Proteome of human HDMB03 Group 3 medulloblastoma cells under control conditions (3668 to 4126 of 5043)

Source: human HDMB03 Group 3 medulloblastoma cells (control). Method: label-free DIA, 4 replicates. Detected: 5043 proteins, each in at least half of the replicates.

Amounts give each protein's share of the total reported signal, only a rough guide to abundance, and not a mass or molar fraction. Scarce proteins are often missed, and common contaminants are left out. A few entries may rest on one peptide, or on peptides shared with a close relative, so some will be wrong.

3668. RBBP6 — 21 ppm
3669. SPEN — 21 ppm
3670. JMY — 21 ppm
3671. IQSEC3 — 21 ppm
3672. PALM2AKAP2 — 21 ppm
3673. SFSWAP — 21 ppm
3674. BRAT1 — 21 ppm
3675. YIPF4 — 21 ppm
3676. PPM1F — 21 ppm
3677. ABI1 — 21 ppm
3678. TIA1 — 21 ppm
3679. TRMT61A — 21 ppm
3680. BAZ2A — 21 ppm
3681. UBE3C — 21 ppm
3682. UNC45A — 21 ppm
3683. TM9SF2 — 21 ppm
3684. IGBP1 — 21 ppm
3685. RIC8A — 21 ppm
3686. MANBAL — 21 ppm
3687. ARID4A — 21 ppm
3688. CDYL — 21 ppm
3689. ZFPL1 — 21 ppm
3690. WIZ — 21 ppm
3691. CBR4 — 21 ppm
3692. SLC35F6 — 21 ppm
3693. STRN4 — 21 ppm
3694. PDXDC1 — 21 ppm
3695. TSSC4 — 21 ppm
3696. ADA — 21 ppm
3697. XPO4 — 21 ppm
3698. ERG28 — 21 ppm
3699. AP2A1 — 20 ppm
3700. TUBGCP3 — 20 ppm
3701. NDUFB2 — 20 ppm
3702. AP1S1 — 20 ppm
3703. RBM15B — 20 ppm
3704. TIMELESS — 20 ppm
3705. SUGCT — 20 ppm
3706. PCYT1A/PCYT1B — 20 ppm
3707. SRGAP2 — 20 ppm
3708. ATP5MK — 20 ppm
3709. TDP1 — 20 ppm
3710. SMG8 — 20 ppm
3711. COA4 — 20 ppm
3712. TRIP12 — 20 ppm
3713. COL4A1 — 20 ppm
3714. PPP6R1 — 20 ppm
3715. CLEC4M — 20 ppm
3716. PELI2 — 20 ppm
3717. FAIM — 20 ppm
3718. EPHB4 — 20 ppm
3719. MAF1 — 20 ppm
3720. ATP6V1D — 20 ppm
3721. CTDP1 — 20 ppm
3722. WDR4 — 20 ppm
3723. TDRP — 20 ppm
3724. NUDT16L1 — 20 ppm
3725. SEPTIN8 — 20 ppm
3726. PCF11 — 20 ppm
3727. GCA — 20 ppm
3728. ATP8A1 — 20 ppm
3729. PLOD1 — 20 ppm
3730. MED4 — 20 ppm
3731. STEAP3 — 20 ppm
3732. CCNA2 — 20 ppm
3733. ATP1B1 — 20 ppm
3734. EIF4G3 — 20 ppm
3735. ASMTL — 20 ppm
3736. ATP2C1 — 20 ppm
3737. CNOT10 — 20 ppm
3738. SLC7A1 — 20 ppm
3739. RBM7 — 20 ppm
3740. PIGK — 20 ppm
3741. PAK4 — 20 ppm
3742. SIGMAR1 — 20 ppm
3743. STRN3 — 20 ppm
3744. SLC44A1 — 20 ppm
3745. PANK4 — 20 ppm
3746. PTTG1IP — 20 ppm
3747. MBD1 — 20 ppm
3748. HSF1 — 20 ppm
3749. CDK13 — 20 ppm
3750. MYO18A — 20 ppm
3751. EIPR1 — 20 ppm
3752. TAPBP — 20 ppm
3753. NAA35 — 20 ppm
3754. RLIG1 — 20 ppm
3755. FNBP4 — 20 ppm
3756. TUBB4A — 20 ppm
3757. ALMS1 — 20 ppm
3758. ZEB1 — 20 ppm
3759. MED29 — 20 ppm
3760. FXR2 — 20 ppm
3761. P4HA2 — 19 ppm
3762. XPC — 19 ppm
3763. FNDC3A — 19 ppm
3764. POLG — 19 ppm
3765. LAMTOR2 — 19 ppm
3766. MFF — 19 ppm
3767. RMDN1 — 19 ppm
3768. RAD51C — 19 ppm
3769. CD320 — 19 ppm
3770. WASHC5 — 19 ppm
3771. MRPL32 — 19 ppm
3772. INTS7 — 19 ppm
3773. LYRM4 — 19 ppm
3774. PCYOX1L — 19 ppm
3775. BLOC1S2 — 19 ppm
3776. DNA2 — 19 ppm
3777. GPATCH8 — 19 ppm
3778. PEX19 — 19 ppm
3779. PPM1E — 19 ppm
3780. DERA — 19 ppm
3781. CCDC74A/CCDC74B — 19 ppm
3782. UBQLN4 — 19 ppm
3783. COPS7A — 19 ppm
3784. BCL2L1 — 19 ppm
3785. FAH — 19 ppm
3786. TARBP2 — 19 ppm
3787. RABGGTA — 19 ppm
3788. HAUS8 — 19 ppm
3789. ASCC2 — 19 ppm
3790. HMBOX1 — 19 ppm
3791. NR2C2AP — 19 ppm
3792. EED — 19 ppm
3793. UBAC2 — 19 ppm
3794. PLIN2 — 19 ppm
3795. GLB1 — 19 ppm
3796. NUDT11 — 19 ppm
3797. DNMT3A — 19 ppm
3798. SLC38A1 — 19 ppm
3799. USP13 — 19 ppm
3800. YEATS4 — 19 ppm
3801. CRYBG3 — 19 ppm
3802. PPFIBP2 — 19 ppm
3803. FAM117B — 19 ppm
3804. UHRF2 — 19 ppm
3805. SPECC1L — 19 ppm
3806. SNAP23 — 19 ppm
3807. NDUFAF5 — 19 ppm
3808. NUP42 — 19 ppm
3809. NPC1 — 19 ppm
3810. ADARB1 — 19 ppm
3811. NUCB2 — 19 ppm
3812. INTS6 — 19 ppm
3813. TAF10 — 19 ppm
3814. AGPAT5 — 19 ppm
3815. PXN — 19 ppm
3816. MT-ND2 — 19 ppm
3817. FKBP1A — 19 ppm
3818. PLPBP — 19 ppm
3819. PLOD2 — 19 ppm
3820. STAMBP — 19 ppm
3821. MSL1 — 19 ppm
3822. RSRC1 — 19 ppm
3823. JAM2 — 19 ppm
3824. ZWILCH — 19 ppm
3825. CREG1 — 19 ppm
3826. ANXA4 — 19 ppm
3827. PARL — 19 ppm
3828. CTNNB1 — 19 ppm
3829. PIP4K2A — 19 ppm
3830. SHPK — 19 ppm
3831. JADE1 — 19 ppm
3832. MED22 — 19 ppm
3833. CKS2 — 19 ppm
3834. CCDC51 — 18 ppm
3835. FLII — 18 ppm
3836. CXADR — 18 ppm
3837. ALDH16A1 — 18 ppm
3838. OGFOD3 — 18 ppm
3839. TMEM38B — 18 ppm
3840. HAUS1 — 18 ppm
3841. FRMPD2 — 18 ppm
3842. REPIN1 — 18 ppm
3843. POLR3B — 18 ppm
3844. NKAP — 18 ppm
3845. PI4KA — 18 ppm
3846. APOOL — 18 ppm
3847. NTN3 — 18 ppm
3848. TTK — 18 ppm
3849. MIA2 — 18 ppm
3850. SH3GLB1 — 18 ppm
3851. TTC5 — 18 ppm
3852. ANGEL2 — 18 ppm
3853. INTS8 — 18 ppm
3854. ALG11 — 18 ppm
3855. GSTCD — 18 ppm
3856. MPC2 — 18 ppm
3857. PHF8 — 18 ppm
3858. FTSJ1 — 18 ppm
3859. HAUS6 — 18 ppm
3860. EIF2AK4 — 18 ppm
3861. SLC25A20 — 18 ppm
3862. NFATC2IP — 18 ppm
3863. FAM120B — 18 ppm
3864. DBX2 — 18 ppm
3865. AKAP9 — 18 ppm
3866. AUTS2 — 18 ppm
3867. POP4 — 18 ppm
3868. BRD8 — 18 ppm
3869. MEMO1 — 18 ppm
3870. PYGL — 18 ppm
3871. L3HYPDH — 18 ppm
3872. LMAN2L — 18 ppm
3873. PDXK — 18 ppm
3874. WASHC2A/WASHC2C — 18 ppm
3875. ACTR1B — 18 ppm
3876. TBC1D5 — 18 ppm
3877. TAF6L — 18 ppm
3878. SPAG7 — 18 ppm
3879. MYO1C — 18 ppm
3880. ATAT1 — 18 ppm
3881. SUZ12 — 18 ppm
3882. VPS51 — 18 ppm
3883. ARFGEF2 — 18 ppm
3884. BROX — 18 ppm
3885. SDHAF1 — 18 ppm
3886. LIMCH1 — 18 ppm
3887. CENPT — 18 ppm
3888. RRAGA — 18 ppm
3889. RMND1 — 18 ppm
3890. SNCA — 18 ppm
3891. MON2 — 18 ppm
3892. NUMBL — 18 ppm
3893. DCUN1D1 — 18 ppm
3894. COQ7 — 18 ppm
3895. SMG7 — 18 ppm
3896. SMG9 — 18 ppm
3897. PDE3B — 18 ppm
3898. SUMO3 — 18 ppm
3899. VMP1 — 17 ppm
3900. STK4 — 17 ppm
3901. MBOAT7 — 17 ppm
3902. POLR3F — 17 ppm
3903. OSBPL9 — 17 ppm
3904. ZC3H8 — 17 ppm
3905. PELO — 17 ppm
3906. ARHGAP35 — 17 ppm
3907. EMC3 — 17 ppm
3908. SNX4 — 17 ppm
3909. BRCC3 — 17 ppm
3910. CUL2 — 17 ppm
3911. DMXL2 — 17 ppm
3912. BRD1 — 17 ppm
3913. GPALPP1 — 17 ppm
3914. C6orf120 — 17 ppm
3915. CD99 — 17 ppm
3916. WDR87 — 17 ppm
3917. IPO11 — 17 ppm
3918. NEDD4L — 17 ppm
3919. ABCB6 — 17 ppm
3920. WDCP — 17 ppm
3921. LIN9 — 17 ppm
3922. CNOT11 — 17 ppm
3923. BPNT2 — 17 ppm
3924. MAP7D1 — 17 ppm
3925. GRAMD1A — 17 ppm
3926. CSTF2T — 17 ppm
3927. FBRSL1 — 17 ppm
3928. HEMK2 — 17 ppm
3929. TMEM164 — 17 ppm
3930. SYNE2 — 17 ppm
3931. GNPAT — 17 ppm
3932. APP — 17 ppm
3933. ACTR6 — 17 ppm
3934. SRA1 — 17 ppm
3935. MLLT1 — 17 ppm
3936. NAA16 — 17 ppm
3937. HS2ST1 — 17 ppm
3938. RCE1 — 17 ppm
3939. GPC6 — 17 ppm
3940. TSPAN6 — 17 ppm
3941. MLF2 — 17 ppm
3942. DPH5 — 17 ppm
3943. EXOC1 — 17 ppm
3944. KIF18B — 17 ppm
3945. PON2 — 17 ppm
3946. ANAPC5 — 17 ppm
3947. LOXL1 — 17 ppm
3948. CDK12 — 17 ppm
3949. ATE1 — 17 ppm
3950. EGFLAM — 17 ppm
3951. NBN — 17 ppm
3952. FKBP15 — 17 ppm
3953. FAM32A — 17 ppm
3954. CHCHD10 — 17 ppm
3955. TPRKB — 17 ppm
3956. CTU1 — 17 ppm
3957. RCOR1 — 17 ppm
3958. GOLGB1 — 17 ppm
3959. SH3PXD2B — 17 ppm
3960. VPS36 — 17 ppm
3961. WARS2 — 17 ppm
3962. WDR11 — 17 ppm
3963. ATP6V0A1 — 17 ppm
3964. CDK8 — 17 ppm
3965. ELP4 — 17 ppm
3966. PPIL3 — 17 ppm
3967. LCLAT1 — 17 ppm
3968. GTPBP2 — 17 ppm
3969. THOC7 — 17 ppm
3970. LUZP1 — 17 ppm
3971. GPM6B — 17 ppm
3972. EMC10 — 16 ppm
3973. GSTA4 — 16 ppm
3974. ETFDH — 16 ppm
3975. HTT — 16 ppm
3976. KIF14 — 16 ppm
3977. REEP4 — 16 ppm
3978. KIAA1217 — 16 ppm
3979. INTS1 — 16 ppm
3980. HEXIM1 — 16 ppm
3981. UBE4B — 16 ppm
3982. APBA2 — 16 ppm
3983. GPRIN3 — 16 ppm
3984. XRCC4 — 16 ppm
3985. EPM2AIP1 — 16 ppm
3986. ACBD5 — 16 ppm
3987. ZNF281 — 16 ppm
3988. LRCH3 — 16 ppm
3989. EXOC3 — 16 ppm
3990. TOP3A — 16 ppm
3991. CD46 — 16 ppm
3992. TLK2 — 16 ppm
3993. TASOR — 16 ppm
3994. UBE2G1 — 16 ppm
3995. RREB1 — 16 ppm
3996. IGFBP2 — 16 ppm
3997. SKA3 — 16 ppm
3998. TBC1D24 — 16 ppm
3999. PRKAA1 — 16 ppm
4000. CNNM3 — 16 ppm
4001. NSUN6 — 16 ppm
4002. POLD3 — 16 ppm
4003. TONSL — 16 ppm
4004. MED12 — 16 ppm
4005. MAD2L1BP — 16 ppm
4006. PRRX1 — 16 ppm
4007. KIF1B — 16 ppm
4008. TACC2 — 16 ppm
4009. OSBPL6 — 16 ppm
4010. GABPB1 — 16 ppm
4011. ADD2 — 16 ppm
4012. ANKHD1 — 16 ppm
4013. DHX34 — 16 ppm
4014. PALD1 — 16 ppm
4015. FYCO1 — 16 ppm
4016. ELMOD2 — 16 ppm
4017. MED14 — 16 ppm
4018. PRR11 — 16 ppm
4019. GMPPA — 16 ppm
4020. STIM1 — 16 ppm
4021. UTP23 — 16 ppm
4022. SMIM13 — 16 ppm
4023. DOHH — 16 ppm
4024. DUSP9 — 16 ppm
4025. EIF4ENIF1 — 16 ppm
4026. PRKD3 — 16 ppm
4027. KTI12 — 16 ppm
4028. MT-CO3 — 16 ppm
4029. SP1 — 16 ppm
4030. NISCH — 16 ppm
4031. TLE5 — 16 ppm
4032. COMMD8 — 16 ppm
4033. WASHC1/WASH4P/WASH3P/… — 16 ppm
4034. SEL1L — 16 ppm
4035. SFT2D2 — 16 ppm
4036. CCDC43 — 15 ppm
4037. NR2C2 — 15 ppm
4038. PEX14 — 15 ppm
4039. JARID2 — 15 ppm
4040. TASOR2 — 15 ppm
4041. BLVRB — 15 ppm
4042. RIMOC1 — 15 ppm
4043. PARD3 — 15 ppm
4044. XYLT1 — 15 ppm
4045. BLM — 15 ppm
4046. STAT3 — 15 ppm
4047. AGO1 — 15 ppm
4048. KIF20B — 15 ppm
4049. RBM24/RBM38 — 15 ppm
4050. BMP2K — 15 ppm
4051. KIFBP — 15 ppm
4052. CD99L2 — 15 ppm
4053. FASTKD1 — 15 ppm
4054. SIX5 — 15 ppm
4055. ZMIZ2/ZMIZ1 — 15 ppm
4056. TRAF3IP1 — 15 ppm
4057. SELENOS — 15 ppm
4058. RAB1B — 15 ppm
4059. SFXN2 — 15 ppm
4060. FIBP — 15 ppm
4061. FBXO22 — 15 ppm
4062. HSD17B7 — 15 ppm
4063. ZNF22 — 15 ppm
4064. TMEM65 — 15 ppm
4065. MBOAT2 — 15 ppm
4066. SPG7 — 15 ppm
4067. SOX6 — 15 ppm
4068. MFSD10 — 15 ppm
4069. CPNE7 — 15 ppm
4070. SEMA3F — 15 ppm
4071. SAP130 — 15 ppm
4072. CRABP2 — 15 ppm
4073. TIPIN — 15 ppm
4074. DUS2 — 15 ppm
4075. SLAIN2 — 15 ppm
4076. DNAJB12 — 15 ppm
4077. GPAA1 — 15 ppm
4078. MPLKIP — 15 ppm
4079. ARHGAP10 — 15 ppm
4080. PREPL — 15 ppm
4081. PMS2 — 15 ppm
4082. STK39 — 15 ppm
4083. DICER1 — 15 ppm
4084. METTL8 — 15 ppm
4085. MIDEAS — 15 ppm
4086. CLTB — 15 ppm
4087. EMILIN3 — 15 ppm
4088. KDM5C — 15 ppm
4089. NAA38 — 15 ppm
4090. EXD2 — 15 ppm
4091. PPT2 — 15 ppm
4092. FN1 — 15 ppm
4093. NBAS — 15 ppm
4094. MAP2K7 — 15 ppm
4095. PTGR1 — 15 ppm
4096. LATS1 — 15 ppm
4097. INTS4 — 15 ppm
4098. TMEM128 — 15 ppm
4099. TUBGCP4 — 15 ppm
4100. IFT27 — 15 ppm
4101. CTIF — 15 ppm
4102. PRPF39 — 15 ppm
4103. FBXL18 — 15 ppm
4104. ATG5 — 15 ppm
4105. TAF5 — 15 ppm
4106. GTF2H1 — 15 ppm
4107. MAP2K3 — 15 ppm
4108. HAUS4 — 15 ppm
4109. ECT2 — 15 ppm
4110. TMEM245 — 15 ppm
4111. KMT2D — 15 ppm
4112. ACTR10 — 14 ppm
4113. COBL — 14 ppm
4114. ZCCHC17 — 14 ppm
4115. ALKBH2 — 14 ppm
4116. THSD7B — 14 ppm
4117. ZBED1 — 14 ppm
4118. ARMC8 — 14 ppm
4119. APOBEC2 — 14 ppm
4120. ERC1 — 14 ppm
4121. SPINDOC — 14 ppm
4122. GSKIP — 14 ppm
4123. FZD7 — 14 ppm
4124. MLST8 — 14 ppm
4125. AP1S2 — 14 ppm
4126. ZNF830 — 14 ppm